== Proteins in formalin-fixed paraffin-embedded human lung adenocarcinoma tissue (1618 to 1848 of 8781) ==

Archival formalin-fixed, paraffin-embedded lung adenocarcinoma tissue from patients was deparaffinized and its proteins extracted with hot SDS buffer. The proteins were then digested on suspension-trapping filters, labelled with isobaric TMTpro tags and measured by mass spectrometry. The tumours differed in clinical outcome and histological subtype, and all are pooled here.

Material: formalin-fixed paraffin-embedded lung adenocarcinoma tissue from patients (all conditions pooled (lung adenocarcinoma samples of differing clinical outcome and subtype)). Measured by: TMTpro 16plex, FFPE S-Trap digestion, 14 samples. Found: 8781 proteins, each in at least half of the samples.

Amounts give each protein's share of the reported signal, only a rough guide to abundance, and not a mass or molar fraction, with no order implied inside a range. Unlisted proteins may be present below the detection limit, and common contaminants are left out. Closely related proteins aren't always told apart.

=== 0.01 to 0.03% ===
  ABCF2
  ACAT2
  ACP2
  AGK
  AGPS
  AHCTF1
  AIP
  AKAP9
  ALDH1B1
  APOBR
  APOL2
  APPL1
  AQR
  ARFGAP3
  ARHGAP4
  ATAD3A
  ATG7
  ATP11A
  ATP2A3
  ATP6V0A1
  ATP6V0D1
  ATP6V1C1
  ATP6V1D
  BAIAP2
  BCAT2
  BDH2
  C1QBP
  C1QC
  C6
  C8B
  CBX5
  CC2D1B
  CCDC93
  CD63
  CDC73
  CHERP
  CHMP5
  CLIP1
  CLPB
  CNN3
  COPS2
  COPS6
  COX5A
  CPT1A
  CSTF1
  CTNNBL1
  CUL1
  CUL4B
  DCLK1
  DHX29
  DIP2B
  DNAJC10
  DNAJC9
  DPYSL5
  DUSP23
  ECHDC1
  EIF2B2
  EIF4E
  ELOC
  EPS15
  EPS8
  ETHE1
  EXOC1
  EXOC3
  EXOC4
  EXOC7
  FAM114A1
  FAM3C
  FHOD1
  FKBP15
  FKBP2
  GGH
  GGT5
  GMFG
  GNB1
  GNPDA1
  GOLM1
  GOLPH3
  GPX3
  GTF3C1
  H2AC21
  HAGH
  HDGFL2
  HECTD1
  HINT1
  HIP1R
  HNRNPA1
  HS1BP3
  IFI30
  INPP5D
  ISOC1
  KDM1A
  KIF2A
  LIN7C
  LRRC40
  LRRFIP1
  LSM2
  LTBP2
  LYPLAL1
  M6PR
  MAGT1
  MAPK3
  MAT2B
  MICAL1
  MMUT
  MRPL11
  MRPL37
  MRPS9
  MSH6
  MTCH1
  MTHFD1L
  MTPN
  MVD
  MX2
  NAA25
  NBEAL2
  NCBP1
  NCOA5
  NCSTN
  NDUFB10
  NDUFC2
  NEK9
  NEMF
  NFKB1
  NIT1
  NLN
  NPC2
  NUP160
  NUP85
  ORM2
  OSGEP
  OXSR1
  PADI2
  PALM2AKAP2
  PDCD11
  PDP1
  PDPR
  PES1
  PHIP
  PICALM
  PIN1
  PITPNA
  PLBD2
  PLCB3
  PLP1
  PLPBP
  POLD1
  PPID
  PPIF
  PPP1CA
  PRPF3
  PSMD10
  PTGFRN
  PTGR1
  PTK2
  PURA
  RAB11FIP1
  RABL6
  RBM10
  RDH14
  RHOA
  RIC8A
  RIGI
  RIN2
  RNPS1
  RTCA
  RUSF1
  SAR1B
  SCCPDH
  SEC63
  SF3B6
  SLC25A1
  SLC25A10
  SLC2A1
  SNRPA
  SRRM1
  SRSF10
  SRSF6
  STAB1
  STAT6
  STK10
  STRN
  STX12
  SURF4
  TAP1
  TAP2
  THOC2
  TIMM44
  TM9SF2
  TMED7
  TMEM109
  U2AF1
  UAP1
  UBE2I
  UBE2V2
  UFC1
  USP24
  USP39
  VAV1
  VIL1
  VPS36
  VPS4B
  WASHC4
  WDR11
  YARS2
  ZC3H15

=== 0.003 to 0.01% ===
  ASNS
  ATXN10
  C19orf53
  CHMP2A
  CPE
  CPSF3
  DOCK8
  DTYMK
  FN3K
  GRN
  GTF2F2
  IGF2BP3
  LARP7
  MAP7
  PMPCA
  PRKRA
  RTF1
  SARS2
  SNRPE
  SNX12
  SRM
  TARS2
  TBC1D9B
  UBA7
  VDAC3